TG 20:4_38:8

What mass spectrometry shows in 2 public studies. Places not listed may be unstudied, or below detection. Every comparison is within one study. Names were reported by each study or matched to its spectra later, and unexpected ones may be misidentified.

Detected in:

liver (Mus musculus) — 1 study
liver tumor (Mus musculus) — 1 study

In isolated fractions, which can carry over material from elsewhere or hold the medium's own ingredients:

SH-SY5Y cells, endolysosomes (Homo sapiens) — 1 study

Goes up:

liver of adult male C57BL/6N mice; high fat diet vs control diet, both PBS injected: 7.2× (n=4)